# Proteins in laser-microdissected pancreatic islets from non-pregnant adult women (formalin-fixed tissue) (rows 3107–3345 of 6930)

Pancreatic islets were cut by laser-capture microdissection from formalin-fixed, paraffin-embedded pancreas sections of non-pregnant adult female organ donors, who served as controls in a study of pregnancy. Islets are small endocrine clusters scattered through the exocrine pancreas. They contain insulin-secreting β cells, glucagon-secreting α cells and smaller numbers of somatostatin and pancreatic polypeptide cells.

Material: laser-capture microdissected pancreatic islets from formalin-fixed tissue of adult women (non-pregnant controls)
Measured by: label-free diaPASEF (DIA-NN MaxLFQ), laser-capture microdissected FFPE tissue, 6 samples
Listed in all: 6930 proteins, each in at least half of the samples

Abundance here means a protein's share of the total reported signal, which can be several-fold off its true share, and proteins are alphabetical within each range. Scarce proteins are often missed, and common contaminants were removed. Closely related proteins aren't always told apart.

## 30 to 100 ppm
A1CF, APOBEC1 complementation factor [Q9NQ94]
A2M, Alpha-2-macroglobulin [P01023]
AAMDC, Mth938 domain-containing protein [Q9H7C9]
AARS2, Alanine--tRNA ligase, mitochondrial [Q5JTZ9]
ABCB7, Iron-sulfur clusters transporter ABCB7, mitochondrial [O75027]
ACE2, Angiotensin-converting enzyme 2 [Q9BYF1]
ACOT7, Cytosolic acyl coenzyme A thioester hydrolase [O00154]
ACTR10, Actin-related protein 10 [Q9NZ32]
ADRM1, Proteasomal ubiquitin receptor ADRM1 [Q16186]
AJM1, Apical junction component 1 homolog [C9J069]
AKAP17A, A-kinase anchor protein 17A [Q02040]
AKAP8L, A-kinase anchor protein 8-like [Q9ULX6]
AKAP9, A-kinase anchor protein 9 [Q99996]
AKT1, RAC-alpha serine/threonine-protein kinase [P31749]
ALG11, GDP-Man:Man(3)GlcNAc(2)-PP-Dol alpha-1,2-mannosyltransferase [Q2TAA5]
ALG9, Alpha-1,2-mannosyltransferase ALG9 [Q9H6U8]
ANKHD1, Ankyrin repeat and KH domain-containing protein 1 [Q8IWZ3]
APBB1, Amyloid beta precursor protein binding family B member 1 [O00213]
APOE, Apolipoprotein E [P02649]
ARAF, Serine/threonine-protein kinase A-Raf [P10398]
ARHGEF16, Rho guanine nucleotide exchange factor 16 [Q5VV41]
ASAP1, Arf-GAP with SH3 domain, ANK repeat and PH domain-containing protein 1 [Q9ULH1]
ASMTL, Probable bifunctional dTTP/UTP pyrophosphatase/methyltransferase protein [O95671]
ATG5, Autophagy protein 5 [Q9H1Y0]
ATOX1, Copper transport protein ATOX1 [O00244]
ATPAF2, ATP synthase mitochondrial F1 complex assembly factor 2 [Q8N5M1]
ATXN2, Ataxin-2 [Q99700]
B4GALT4, Beta-1,4-galactosyltransferase 4 [O60513]
BABAM2, BRISC and BRCA1-A complex member 2 [Q9NXR7]
BAG2, BAG family molecular chaperone regulator 2 [O95816]
BDH2, Dehydrogenase/reductase SDR family member 6 [Q9BUT1]
BLTP2, Bridge-like lipid transfer protein family member 2 [Q14667]
BROX, BRO1 domain-containing protein BROX [Q5VW32]
CAB39L, Calcium-binding protein 39-like [Q9H9S4]
CADM4, Cell adhesion molecule 4 [Q8NFZ8]
CAMK2G, Calcium/calmodulin-dependent protein kinase type II subunit gamma [Q13555]
CAPN7, Calpain-7 [Q9Y6W3]
CASK, Peripheral plasma membrane protein CASK [O14936]
CAVIN3, Caveolae-associated protein 3 [Q969G5]
CD36, Platelet glycoprotein 4 [P16671]
CDH2, Cadherin-2 [P19022]
CERS1, Ceramide synthase 1 [P27544]
CFAP20, Cilia- and flagella-associated protein 20 [Q9Y6A4]
CFTR, Cystic fibrosis transmembrane conductance regulator [P13569]
CHTOP, Chromatin target of PRMT1 protein [Q9Y3Y2]
CLIP1, CAP-Gly domain-containing linker protein 1 [P30622]
CLPX, ATP-dependent clpX-like chaperone, mitochondrial [O76031]
CLUH, Clustered mitochondria protein homolog [O75153]
CMIP, C-Maf-inducing protein [Q8IY22]
COG2, Conserved oligomeric Golgi complex subunit 2 [Q14746]
COLGALT1, Procollagen galactosyltransferase 1 [Q8NBJ5]
COMMD10, COMM domain-containing protein 10 [Q9Y6G5]
COMMD5, COMM domain-containing protein 5 [Q9GZQ3]
COQ5, 2-methoxy-6-polyprenyl-1,4-benzoquinol methylase, mitochondrial [Q5HYK3]
CRELD2, Protein disulfide isomerase CRELD2 [Q6UXH1]
CROCC, Rootletin [Q5TZA2]
CTNNA2, Catenin alpha-2 [P26232]
CUL2, Cullin-2 [Q13617]
CWC22, Pre-mRNA-splicing factor CWC22 homolog [Q9HCG8]
CYFIP2, Cytoplasmic FMR1-interacting protein 2 [Q96F07]
DCUN1D5, DCN1-like protein 5 [Q9BTE7]
DDX41, Probable ATP-dependent RNA helicase DDX41 [Q9UJV9]
DERL2, Derlin-2 [Q9GZP9]
DERPC, Decreased expression in renal and prostate cancer protein [P0CG12]
DHTKD1, 2-oxoadipate dehydrogenase complex component E1 [Q96HY7]
DMXL2, DmX-like protein 2 [Q8TDJ6]
DPEP1, Dipeptidase 1 [P16444]
DUT, Deoxyuridine 5'-triphosphate nucleotidohydrolase, mitochondrial [P33316]
EARS2, Nondiscriminating glutamyl-tRNA synthetase EARS2, mitochondrial [Q5JPH6]
EFL1, Elongation factor-like GTPase 1 [Q7Z2Z2]
EFR3A, Protein EFR3 homolog A [Q14156]
ELP2, Elongator complex protein 2 [Q6IA86]
ENAH, Protein enabled homolog [Q8N8S7]
ENPP1, Ectonucleotide pyrophosphatase/phosphodiesterase family member 1 [P22413]
ERGIC3, Endoplasmic reticulum-Golgi intermediate compartment protein 3 [Q9Y282]
ERLIN1, Erlin-1 [O75477]
EXOSC2, Exosome complex component RRP4 [Q13868]
FAAH, Fatty-acid amide hydrolase 1 [O00519]
FBLL1, RNA 2'-O-methyltransferase FBLL1 [A6NHQ2]
FBXO3, F-box only protein 3 [Q9UK99]
FCSK, L-fucose kinase [Q8N0W3]
FECH, Ferrochelatase, mitochondrial [P22830]
FEN1, Flap endonuclease 1 [P39748]
FXR2, RNA-binding protein FXR2 [P51116]
FYTTD1, UAP56-interacting factor [Q96QD9]
GALNT11, Polypeptide N-acetylgalactosaminyltransferase 11 [Q8NCW6]
GALT, Galactose-1-phosphate uridylyltransferase [P07902]
GET4, Golgi to ER traffic protein 4 homolog [Q7L5D6]
GGPS1, Geranylgeranyl pyrophosphate synthase [O95749]
GGT5, Glutathione hydrolase 5 proenzyme [P36269]
GLUL, Glutamine synthetase [P15104]
GM2A, Ganglioside GM2 activator [P17900]
GOLPH3, Golgi phosphoprotein 3 [Q9H4A6]
GPR108, Protein GPR108 [Q9NPR9]
GTF2B, Transcription initiation factor IIB [Q00403]
GTF3C1, General transcription factor 3C polypeptide 1 [Q12789]
GTPBP1, GTP-binding protein 1 [O00178]
GUSB, Beta-glucuronidase [P08236]
GYS1, Glycogen [starch] synthase, muscle [P13807]
H1-2, Histone H1.2 [P16403]
HDHD2, Haloacid dehalogenase-like hydrolase domain-containing protein 2 [Q9H0R4]
HECTD1, E3 ubiquitin-protein ligase HECTD1 [Q9ULT8]
HIKESHI, Protein Hikeshi [Q53FT3]
HLA-DRB1, HLA class II histocompatibility antigen, DRB1 beta chain [P01911]
HMGA1, High mobility group protein HMG-I/HMG-Y [P17096]
HS6ST1, Heparan-sulfate 6-O-sulfotransferase 1 [O60243]
HSDL1, Inactive hydroxysteroid dehydrogenase-like protein 1 [Q3SXM5]
IDUA, Alpha-L-iduronidase [P35475]
IFIT5, Interferon-induced protein with tetratricopeptide repeats 5 [Q13325]
IGHG2, Immunoglobulin heavy constant gamma 2 [P01859]
IGHM, Immunoglobulin heavy constant mu [P01871]
INTS3, Integrator complex subunit 3 [Q68E01]
IRF3, Interferon regulatory factor 3 [Q14653]
ISCA1, Iron-sulfur cluster assembly 1 homolog, mitochondrial [Q9BUE6]
KDSR, 3-ketodihydrosphingosine reductase [Q06136]
KIAA2013, Uncharacterized protein KIAA2013 [Q8IYS2]
KIF21A, Kinesin-like protein KIF21A [Q7Z4S6]
KNG1, Kininogen-1 [P01042]
LRRC20, Leucine-rich repeat-containing protein 20 [Q8TCA0]
LYRM4, LYR motif-containing protein 4 [Q9HD34]
MACROD1, ADP-ribose glycohydrolase MACROD1 [Q9BQ69]
MAT1A, S-adenosylmethionine synthase isoform type-1 [Q00266]
MBNL1, Muscleblind-like protein 1 [Q9NR56]
MMRN2, Multimerin-2 [Q9H8L6]
MMS19, MMS19 nucleotide excision repair protein homolog [Q96T76]
MOB1B/MOB1A, MOB kinase activator 1B [Q7L9L4]
MOCS3, Adenylyltransferase and sulfurtransferase MOCS3 [O95396]
MPP1, 55 kDa erythrocyte membrane protein [Q00013]
MRPL1, Large ribosomal subunit protein uL1m [Q9BYD6]
MRPL10, Large ribosomal subunit protein uL10m [Q7Z7H8]
MRPL24, Large ribosomal subunit protein uL24m [Q96A35]
MRPL27, Large ribosomal subunit protein bL27m [Q9P0M9]
MRPS16, Small ribosomal subunit protein bS16m [Q9Y3D3]
MRPS22, Small ribosomal subunit protein mS22 [P82650]
MRTO4, mRNA turnover protein 4 homolog [Q9UKD2]
MSRA, Mitochondrial peptide methionine sulfoxide reductase [Q9UJ68]
MTOR, Serine/threonine-protein kinase mTOR [P42345]
MTPN, Myotrophin [P58546]
MUC13, Mucin-13 [Q9H3R2]
NADK2, NAD kinase 2, mitochondrial [Q4G0N4]
NAPG, Gamma-soluble NSF attachment protein [Q99747]
NCOR2, Nuclear receptor corepressor 2 [Q9Y618]
NDRG2, Protein NDRG2 [Q9UN36]
NDRG3, Protein NDRG3 [Q9UGV2]
NFS1, Cysteine desulfurase [Q9Y697]
NGLY1, Peptide-N(4)-(N-acetyl-beta-glucosaminyl)asparagine amidase [Q96IV0]
NT5C2, Cytosolic purine 5'-nucleotidase [P49902]
NUBP1, Cytosolic Fe-S cluster assembly factor NUBP1 [P53384]
NUDT16L1, Tudor-interacting repair regulator protein [Q9BRJ7]
NUP133, Nuclear pore complex protein Nup133 [Q8WUM0]
NUP88, Nuclear pore complex protein Nup88 [Q99567]
OSBPL8, Oxysterol-binding protein-related protein 8 [Q9BZF1]
PAPOLA, Poly(A) polymerase alpha [P51003]
PDE4DIP, Myomegalin [Q5VU43]
PDIA5, Protein disulfide-isomerase A5 [Q14554]
PDS5A, Sister chromatid cohesion protein PDS5 homolog A [Q29RF7]
PFDN4, Prefoldin subunit 4 [Q9NQP4]
PHF2, Lysine-specific demethylase PHF2 [O75151]
PHYHIPL, Phytanoyl-CoA hydroxylase-interacting protein-like [Q96FC7]
PIGS, GPI-anchor transamidase component PIGS [Q96S52]
PIP5K1C, Phosphatidylinositol 4-phosphate 5-kinase type-1 gamma [O60331]
PKN1, Serine/threonine-protein kinase N1 [Q16512]
PLEKHF1, Pleckstrin homology domain-containing family F member 1 [Q96S99]
PLRG1, Pleiotropic regulator 1 [O43660]
PNPLA7, Patatin-like phospholipase domain-containing protein 7 [Q6ZV29]
POF1B, Protein POF1B [Q8WVV4]
POSTN, Periostin [Q15063]
PPID, Peptidyl-prolyl cis-trans isomerase D [Q08752]
PPM1B, Protein phosphatase 1B [O75688]
PPM1E, Protein phosphatase 1E [Q8WY54]
PPP1R9B, Neurabin-2 [Q96SB3]
PPP2R2D, Serine/threonine-protein phosphatase 2A 55 kDa regulatory subunit B delta isoform [Q66LE6]
PPP4R1, Serine/threonine-protein phosphatase 4 regulatory subunit 1 [Q8TF05]
PRNP, Major prion protein [P04156]
PRPF38B, Pre-mRNA-splicing factor 38B [Q5VTL8]
PRXL2C, Peroxiredoxin-like 2C [Q7RTV5]
PSME3, Proteasome activator complex subunit 3 [P61289]
PTP4A2, Protein tyrosine phosphatase type IVA 2 [Q12974]
PYCR2, Pyrroline-5-carboxylate reductase 2 [Q96C36]
RAB13, Ras-related protein Rab-13 [P51153]
RAB39A, Ras-related protein Rab-39A [Q14964]
RARS2, Probable arginine--tRNA ligase, mitochondrial [Q5T160]
RAVER1, Ribonucleoprotein PTB-binding 1 [Q8IY67]
RBM12B, RNA-binding protein 12B [Q8IXT5]
REEP6, Receptor expression-enhancing protein 6 [Q96HR9]
REXO2, Oligoribonuclease, mitochondrial [Q9Y3B8]
SAP30BP, SAP30-binding protein [Q9UHR5]
SDK1, Protein sidekick-1 [Q7Z5N4]
SEPTIN5, Septin-5 [Q99719]
SF3B4, Splicing factor 3B subunit 4 [Q15427]
SGSM3, Small G protein signaling modulator 3 [Q96HU1]
SHPRH, E3 ubiquitin-protein ligase SHPRH [Q149N8]
SIGMAR1, Sigma non-opioid intracellular receptor 1 [Q99720]
SLC1A4, Neutral amino acid transporter A [P43007]
SLCO2A1, Solute carrier organic anion transporter family member 2A1 [Q92959]
SMARCA1, SWI/SNF-related matrix-associated actin-dependent regulator of chromatin subfamily A member 1 [P28370]
SNF8, Vacuolar-sorting protein SNF8 [Q96H20]
SOAT1, Sterol O-acyltransferase 1 [P35610]
SORBS1, Sorbin and SH3 domain-containing protein 1 [Q9BX66]
SPG21, Maspardin [Q9NZD8]
SPTB, Spectrin beta chain, erythrocytic [P11277]
SPTLC1, Serine palmitoyltransferase 1 [O15269]
STAM2, Signal transducing adapter molecule 2 [O75886]
STXBP3, Syntaxin-binding protein 3 [O00186]
SUN1, SUN domain-containing protein 1 [O94901]
SYAP1, Synapse-associated protein 1 [Q96A49]
SYN1, Synapsin-1 [P17600]
SYT17, Synaptotagmin-17 [Q9BSW7]
TACSTD2, Tumor-associated calcium signal transducer 2 [P09758]
TAX1BP3, Tax1-binding protein 3 [O14907]
TBC1D22A, TBC1 domain family member 22A [Q8WUA7]
TBL3, Transducin beta-like protein 3 [Q12788]
TCEAL2, Transcription elongation factor A protein-like 2 [Q9H3H9]
TCF25, Ribosome quality control complex subunit TCF25 [Q9BQ70]
TCOF1, Treacle protein [Q13428]
TEX10, Testis-expressed protein 10 [Q9NXF1]
TGFB1I1, Transforming growth factor beta-1-induced transcript 1 protein [O43294]
TGFBRAP1, Transforming growth factor-beta receptor-associated protein 1 [Q8WUH2]
THOC2, THO complex subunit 2 [Q8NI27]
TLE3, Transducin-like enhancer protein 3 [Q04726]
TMED6, Transmembrane emp24 domain-containing protein 6 [Q8WW62]
TMEM115, Transmembrane protein 115 [Q12893]
TMEM68, DGAT1/2-independent enzyme synthesizing storage lipids [Q96MH6]
TNC, Tenascin [P24821]
TOR1A, Torsin-1A [O14656]
TRAPPC9, Trafficking protein particle complex subunit 9 [Q96Q05]
TRIM3, Tripartite motif-containing protein 3 [O75382]
TRIP11, Thyroid receptor-interacting protein 11 [Q15643]
TUBGCP2, Gamma-tubulin complex component 2 [Q9BSJ2]
TUBGCP3, Gamma-tubulin complex component 3 [Q96CW5]
TYMP, Thymidine phosphorylase [P19971]
VMAC, Vimentin-type intermediate filament-associated coiled-coil protein [Q2NL98]
VPS37C, Vacuolar protein sorting-associated protein 37C [A5D8V6]
WDR12, Ribosome biogenesis protein WDR12 [Q9GZL7]
WDR44, WD repeat-containing protein 44 [Q5JSH3]
WWOX, WW domain-containing oxidoreductase [Q9NZC7]
YIF1B, Protein YIF1B [Q5BJH7]
YIPF3, Protein YIPF3 [Q9GZM5]
ZMYM2, Zinc finger MYM-type protein 2 [Q9UBW7]